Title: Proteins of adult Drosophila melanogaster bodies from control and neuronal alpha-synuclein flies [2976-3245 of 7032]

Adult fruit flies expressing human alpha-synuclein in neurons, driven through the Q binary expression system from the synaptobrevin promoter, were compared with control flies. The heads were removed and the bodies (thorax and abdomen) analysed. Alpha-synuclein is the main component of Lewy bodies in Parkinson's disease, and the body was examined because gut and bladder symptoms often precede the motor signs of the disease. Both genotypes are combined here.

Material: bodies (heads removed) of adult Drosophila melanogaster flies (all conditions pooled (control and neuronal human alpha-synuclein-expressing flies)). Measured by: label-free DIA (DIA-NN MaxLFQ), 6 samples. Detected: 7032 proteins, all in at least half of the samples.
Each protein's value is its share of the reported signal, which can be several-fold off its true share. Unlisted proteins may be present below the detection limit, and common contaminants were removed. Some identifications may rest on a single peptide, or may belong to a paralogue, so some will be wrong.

mRpL16 (39S ribosomal protein L16, mitochondrial): 23 ppm; Dmel\CG2747 (HEAT repeat-containing protein 5A): 23 ppm; mRpL15 (39S ribosomal protein L15, mitochondrial): 23 ppm; CG14762-RA (MIP14966p): 23 ppm; Lsp1alpha (Larval serum protein 1 alpha chain): 23 ppm; Dmel\CG9896 (RE45066p): 23 ppm; EG:171D11.2 (LD18126p): 23 ppm; Idgf1 (Chitinase-like protein Idgf1): 23 ppm; DIP1 (DISCO interacting protein 1, isoform D): 23 ppm; Dmel\CG12268 (Fatty acyl-CoA reductase): 23 ppm.
anon-WO0144478.10 (N-acetylgalactosaminide beta-1,3-galactosyltransferase): 23 ppm; PpV (Serine/threonine-protein phosphatase 6 catalytic subunit): 23 ppm; Dmel\CG9921 (RE16337p): 23 ppm; CG6153 (PITH domain-containing protein CG6153): 23 ppm; Herc4 (HECT and RLD domain containing E3 ubiquitin ligase 4, isoform C): 23 ppm; Dmel\CG4860 (Short-chain specific acyl-CoA dehydrogenase, mitochondrial): 23 ppm; Cox11 (Cytochrome c oxidase assembly protein COX11, mitochondrial): 23 ppm; Dmel\CG12926 (FI02944p): 23 ppm; EndoB (Endophilin-A): 23 ppm; PlexA (Plexin A, isoform A): 23 ppm.
mRpL53 (Mitochondrial ribosomal protein L53): 22 ppm; Hacd2 (Very-long-chain (3R)-3-hydroxyacyl-CoA dehydratase): 22 ppm; Alr (Sulfhydryl oxidase): 22 ppm; Dmel\CG10029 (MIP10555p): 22 ppm; Ser6 (trypsin): 22 ppm; CSN5 (COP9 signalosome complex subunit 5): 22 ppm; HIPP1 (FI23914p1): 22 ppm; Sgt1 (CG9617 protein): 22 ppm; Dmel\CG3909 (WD_REPEATS_REGION domain-containing protein): 22 ppm; c11.1 (C11.1, isoform A): 22 ppm.
CG7872 (DnaJ homolog subfamily C member 25 homolog): 22 ppm; Buffy (AT16536p): 22 ppm; Ciz1 (Ciz1 zinc finger protein, isoform A): 22 ppm; Gdap2 (Protein GDAP2 homolog): 22 ppm; Dmel\CG5608 (Protein VAC14 homolog): 22 ppm; Dmel\CG6686 (LD23187p): 22 ppm; SCCRO4 (DCN1-like protein 4): 22 ppm; Ask1 (Apoptotic signal-regulating kinase 1, isoform C): 22 ppm; mRpL20 (Large ribosomal subunit protein bL20m): 22 ppm; Mst98Cb (LP10995p): 22 ppm.
Dmel\CG10565 (DnaJ homolog subfamily C member 2): 22 ppm; Dmel\CG18858 (Uncharacterized protein, isoform A): 22 ppm; Cyp6a17 (Probable cytochrome P450 6a17): 22 ppm; Dmel\CG9581 (GH19483p): 22 ppm; Mvk (Mevalonate kinase): 22 ppm; Mur18B (GH13361p): 22 ppm; Uck (Uridine-cytidine kinase): 22 ppm; Abcd1 (ATP-binding cassette sub-family D member 1): 22 ppm; Dmel\CG1999 (FI06480p): 22 ppm; Dmel\CG11951 (Aminopeptidase): 22 ppm.
koi (Klaroid protein): 22 ppm; Dmel\CG7556 (GH07340p): 22 ppm; Dmel\CG9344 (U6 snRNA-associated Sm-like protein LSm6): 22 ppm; EP(3)3622 (LD45603p): 22 ppm; Mpc1 (Mitochondrial pyruvate carrier 1): 22 ppm; ine (Sodium- and chloride-dependent GABA transporter ine): 22 ppm; Mtr3 (FI01414p): 22 ppm; CT10168 (GH05102p): 22 ppm; polo (Serine/threonine-protein kinase polo): 22 ppm; strat (Guanine nucleotide exchange factor MSS4 homolog): 22 ppm.
DnaJ-H (DnaJ homolog, isoform C): 22 ppm; Acbp8 (LD35087p): 22 ppm; Dmel\CG9304 (Uncharacterized protein, isoform A): 22 ppm; Pfdn4 (Probable prefoldin subunit 4): 22 ppm; Dmel\CG18233 (Procollagen-proline 4-dioxygenase): 22 ppm; CG5382 (Zinc finger protein-like 1 homolog): 22 ppm; Ttc19 (Tetratricopeptide repeat protein 19 homolog, mitochondrial): 22 ppm; LSm7 (U6 snRNA-associated Sm-like protein LSm7): 22 ppm; Msr-110 (Msr-110, isoform C): 22 ppm; tko (Small ribosomal subunit protein uS12m): 22 ppm.
Dmel\CG16837 (GEO02361p1): 22 ppm; PKD (Serine/threonine-protein kinase): 22 ppm; BEST:GM10035 (Uncharacterized protein, isoform C): 22 ppm; Vta1 (Vacuolar protein sorting-associated protein VTA1 homolog): 22 ppm; Tsp66E (Tetraspanin): 22 ppm; alpha-Est2 (Alpha-Esterase-2, isoform A): 22 ppm; cg3927 (KH domain-containing protein): 22 ppm; Smu1 (WD40 repeat-containing protein SMU1): 22 ppm; Mst57Dc (Accessory gland-specific peptide 57Dc): 22 ppm; Idi (Isopentenyl-diphosphate Delta-isomerase): 22 ppm.
Cog2 (Conserved oligomeric Golgi complex subunit 2): 22 ppm; Gmer (Probable GDP-L-fucose synthase): 21 ppm; Bmcp (Mitochondrial uncoupling protein Bmcp): 21 ppm; teq (Tequila, isoform G): 21 ppm; Rrp5 (rRNA biogenesis protein RRP5): 21 ppm; vnc (N-terminal amino-acid N(alpha)-acetyltransferase NatA): 21 ppm; CNPYb (Canopy b): 21 ppm; Dmel\CG3803 (RE54691p): 21 ppm; Dpck (Dephospho-CoA kinase): 21 ppm; eIF3k (Eukaryotic translation initiation factor 3 subunit K): 21 ppm.
shop (Sulfite oxidase, mitochondrial): 21 ppm; TrpRS (Tryptophanyl-tRNA synthetase): 21 ppm; Vps20 (Vacuolar protein sorting 20, isoform A): 21 ppm; Ca-Ma2d (Ca[2+] channel Muscle-specific alpha2/delta subunit, isoform A): 21 ppm; Dmel\CG18130 (FI06001p): 21 ppm; cert (Ceramide transfer protein): 21 ppm; Mob4 (MOB kinase activator-like 4): 21 ppm; pck (EG:80H7.2 protein): 21 ppm; Ddrgk1 (DDRGK domain-containing protein 1): 21 ppm; CG8891 (Inosine triphosphate pyrophosphatase): 21 ppm.
mRpL18 (Large ribosomal subunit protein uL18m): 21 ppm; rho-4 (Rhomboid protease): 21 ppm; Cyp6a18 (Probable cytochrome P450 6a18): 21 ppm; Abca3 (ATP binding cassette subfamily A, isoform B): 21 ppm; Dmel\CG14830 (FI19525p1): 21 ppm; BG642163 (BG642163, isoform A): 21 ppm; Semp1 (Seminal metalloprotease 1): 21 ppm; Ntan1 (N-terminal amidohydrolase 1, isoform C): 21 ppm; sip3 (E3 ubiquitin-protein ligase HRD1): 21 ppm; Ugt317A1 (RE07815p): 21 ppm.
RpS5b (Small ribosomal subunit protein uS7B): 21 ppm; Taz (Tafazzin): 21 ppm; e (Beta-alanyl-bioamine nonribosomal peptide synthetase ebony): 21 ppm; Pof (Protein painting of fourth): 21 ppm; HBS1 (Protein HBS1): 21 ppm; Dmel\CG6656 (GH19849p): 21 ppm; SelT (Thioredoxin reductase-like selenoprotein T homolog CG3887): 21 ppm; MED24 (Mediator of RNA polymerase II transcription subunit 24): 21 ppm; CDC50 (Cell cycle control protein 50A): 21 ppm; Top1 (DNA topoisomerase 1): 21 ppm.
norpA (1-phosphatidylinositol 4,5-bisphosphate phosphodiesterase): 21 ppm; salto (Salto, isoform A): 21 ppm; Pykl4 (AT14039p): 21 ppm; AGO2 (Protein argonaute-2): 21 ppm; Cyp4d20 (Probable cytochrome P450 4d20): 21 ppm; PH4alphaNE3 (Procollagen-proline 4-dioxygenase): 21 ppm; ena (Protein enabled): 21 ppm; RanBP3 (LD02979p): 21 ppm; Dmel\CG13144 (IP09348p): 21 ppm; Drsl4 (Dro4 protein): 21 ppm.
Dmel\CG42467 (Seminal fluid protein): 21 ppm; Naxe (NAD(P)H-hydrate epimerase): 21 ppm; BcDNA:AT01695 (AT01695p): 21 ppm; Dmel\CG8646 (RE14504p): 21 ppm; Pex16 (Peroxisomal membrane protein PEX16): 21 ppm; LManIII (Alpha-mannosidase): 21 ppm; Creld (RE58433p): 21 ppm; anon-21Cb (IP13529p): 21 ppm; Nplp2 (Neuropeptide-like 2): 21 ppm; wun (Putative phosphatidate phosphatase): 21 ppm.
Ublcp1 (Ubiquitin-like domain-containing CTD phosphatase 1): 21 ppm; Prp19 (Pre-mRNA-processing factor 19): 21 ppm; Cyp6w1 (Probable cytochrome P450 6w1): 21 ppm; mRpL14 (60S ribosomal protein L23): 21 ppm; emei (Emei): 21 ppm; Dmel\CG1628 (Uncharacterized protein, isoform B): 21 ppm; Dmel\CG5112 (LD38433p): 21 ppm; Dmel\CG7071 (RE40914p): 21 ppm; pHCl-1 (pH-sensitive chloride channel 1, isoform N): 21 ppm; scf (Reticulocalbin-3): 21 ppm.
CG17683 (Probable cytosolic Fe-S cluster assembly factor CG17683): 21 ppm; aru (Arouser, isoform A): 21 ppm; Oatp58Dc (Solute carrier organic anion transporter family member): 21 ppm; Set (Protein SET): 21 ppm; Trm1 (tRNA (guanine(26)-N(2))-dimethyltransferase): 21 ppm; casp (Caspar, isoform A): 21 ppm; Dmel\CG5381 (Uncharacterized protein, isoform A): 21 ppm; DS01368.1 (RE25285p): 21 ppm; Dmel\CG13603 (GH22341p): 20 ppm; GstO2 (Glutathione S transferase O2, isoform A): 20 ppm.
mon2 (Protein MON2 homolog): 20 ppm; Sptr (Sepiapterin reductase): 20 ppm; AMPKalpha (AMP-activated protein kinase alpha subunit, isoform A): 20 ppm; NdufAF1 (Complex I intermediate-associated protein 30, mitochondrial): 20 ppm; BcDNA:AT20031 (Cytochrome c oxidase subunit 6C-like, isoform C): 20 ppm; MFS14 (Putative inorganic phosphate cotransporter): 20 ppm; fest (FI19908p1): 20 ppm; Tango11 (Transport and Golgi organization protein 11): 20 ppm; hrm (Hermes, isoform A): 20 ppm; Der-2 (Derlin): 20 ppm.
Dmel\CG8607 (Uncharacterized protein): 20 ppm; Non1 (Nucleolar GTP-binding protein 1): 20 ppm; CT16355 (RE59088p): 20 ppm; CG10417 (Probable protein phosphatase CG10417): 20 ppm; Spn (Spinophilin, isoform J): 20 ppm; Trax (FI16517p1): 20 ppm; Dmel\CG11835 (Transcription factor BTF3): 20 ppm; Vdup1 (FI21816p1): 20 ppm; SmD3 (Small nuclear ribonucleoprotein Sm D3): 20 ppm; tral (Trailer hitch, isoform H): 20 ppm.
S6k (Ribosomal protein S6 kinase): 20 ppm; mRpS18B (28S ribosomal protein S18-2, mitochondrial): 20 ppm; retm (Protein real-time): 20 ppm; AdipoR (Adiponectin receptor protein): 20 ppm; Nup44A (Nucleoporin seh1): 20 ppm; Acph-1 (Acid phosphatase 1, isoform B): 20 ppm; Dmel\CG3223 (GH08043p): 20 ppm; papi (Tudor and KH domain-containing protein homolog): 20 ppm; slo (Calcium-activated potassium channel slowpoke): 20 ppm; Dmel\CG10165 (ascorbate ferrireductase (transmembrane)): 20 ppm.
Paf-AHalpha (Platelet-activating factor acetylhydrolase IB subunit beta homolog): 20 ppm; ND-B14.5AL (Complex I-B14.5a): 20 ppm; fat-spondin (F-spondin): 20 ppm; CG9708 (P4Ha_N domain-containing protein): 20 ppm; Pde8 (High affinity cAMP-specific and IBMX-insensitive 3',5'-cyclic phosphodiesterase 8): 20 ppm; Nepl18 (Neprilysin-like 18): 20 ppm; Nhe2 (Sodium/hydrogen exchanger): 20 ppm; Dmel\CG16721 (LD23868p): 20 ppm; Ube4B (Ubiquitin conjugation factor E4 B): 20 ppm; Cbp20 (Nuclear cap-binding protein subunit 2): 20 ppm.
Dmel\CG12848 (IP05433p): 20 ppm; Brr2 (U5 small nuclear ribonucleoprotein 200 kDa helicase): 20 ppm; Ppi1 (GH12664p): 20 ppm; Glut1 (Glucose transporter type 1): 20 ppm; SIDL (Trafficking protein particle complex subunit 10): 20 ppm; bru1 (Bruno 1, isoform B): 20 ppm; Rtn4ip1 (NAD(P)H oxidoreductase RTN4IP1, mitochondrial): 20 ppm; CG5969 (Vacuolar ATPase assembly integral membrane protein VMA21 homolog): 20 ppm; Dmel\CG5646 (SD08189p): 20 ppm; msn (Misshapen, isoform A): 20 ppm.
mdu (Meduse): 20 ppm; Dmel\CG1271 (ATP:glycerol 3-phosphotransferase 5): 20 ppm; CG7194 (Cyclic GMP-AMP synthase-like protein): 20 ppm; Dmel\CG2921 (Sugar phosphate phosphatase): 20 ppm; Dmel\CG6766 (Endoplasmic reticulum lectin 1): 20 ppm; Dmel\CG18585 (Zinc carboxypeptidase A 1): 20 ppm; slmb (Supernumerary limbs, isoform B): 20 ppm; Anp32a (Acidic leucine-rich nuclear phosphoprotein 32 family member A): 20 ppm; betaG (IP10750p): 20 ppm; Dmel\CG8927 (Uncharacterized protein, isoform C): 20 ppm.
CG12726 (FI16963p1): 20 ppm; Dmel\CG9641 (LD20423p): 20 ppm; Septin2 (Septin-2): 20 ppm; gskt (Putative glycogen synthase kinase-3 homolog): 20 ppm; mRpL4 (Large ribosomal subunit protein uL4m): 20 ppm; mxt (Eukaryotic translation initiation factor 4E-binding protein Mextli): 20 ppm; Dmel\CG31098 (CHK domain-containing protein): 20 ppm; DEF8 (Differentially expressed in FDCP 8 homolog): 20 ppm; Cyp4d14 (Probable cytochrome P450 4d14): 20 ppm; cg17026 (Inositol-1-monophosphatase): 20 ppm.
Surf1 (SURF1-like protein): 20 ppm; NKCC (GH09711p): 20 ppm; Usp47 (Ubiquitin carboxyl-terminal hydrolase 47): 20 ppm; usp (Protein ultraspiracle): 20 ppm; Dmel\CG2070 (NADP-retinol dehydrogenase): 20 ppm; Eglp2 (Entomoglyceroporin 2, isoform C): 20 ppm; GstD9 (Glutathione S transferase D9, isoform A): 20 ppm; PGRP-LB (Peptidoglycan-recognition protein LB): 20 ppm; Dmel\CG34291 (Seminal fluid protein): 20 ppm; CG15099 (Protein DOP1 homolog): 20 ppm.
dmGlut (Dietary and metabolic glutamate transporter): 20 ppm; l(2)k14505 (Lethal (2) k14505, isoform A): 20 ppm; CG8230 (Dymeclin): 20 ppm; Cpr30B (Cuticular protein 30B): 20 ppm; Dmel\CG5515 (FI08802p): 20 ppm; Dmel\CG7900 (Amidase domain-containing protein): 19 ppm; TM9SF2 (Transmembrane 9 superfamily member): 19 ppm; Dmel\CG17637 (MFS domain-containing protein): 19 ppm; Tpr2 (Tetratricopeptide repeat protein 2): 19 ppm; Tsp42Ej (GH01773p): 19 ppm.
Sat (SD26038p): 19 ppm; Dmel\CG10226 (Uncharacterized protein, isoform A): 19 ppm; BtbVII (BTB-protein-VII, isoform F): 19 ppm; Dmel\CG15343 (Pyridoxal 5'-phosphate synthase): 19 ppm; Traf6 (GH01161p): 19 ppm; Ctr1A (Copper transporter): 19 ppm; Dmel\CG15824 (Uncharacterized protein, isoform B): 19 ppm; Dmel\CG11110 (Mitochondrial inner membrane protease subunit 2): 19 ppm; Dnah3 (Dynein, axonemal, heavy chain 3, isoform D): 19 ppm; EMC8-9 (ER membrane protein complex subunit 8/9 homolog): 19 ppm.
CG2337 (SCP domain-containing protein): 19 ppm; CG12466 (MIP01391p): 19 ppm; mor (Brahma associated protein 155 kDa): 19 ppm; eIF2Bgamma (Eukaryotic translation initiation factor 2B subunit gamma): 19 ppm; alpha-Est8 (Carboxylic ester hydrolase): 19 ppm; RanGAP (Ran GTPase-activating protein): 19 ppm; Pgant5 (Polypeptide N-acetylgalactosaminyltransferase 5): 19 ppm; Dmel\CG5149 (MTOR-associated protein MEAK7): 19 ppm; mRpL22 (Large ribosomal subunit protein uL22m): 19 ppm; Dmel\CG9257 (Malectin domain-containing protein): 19 ppm.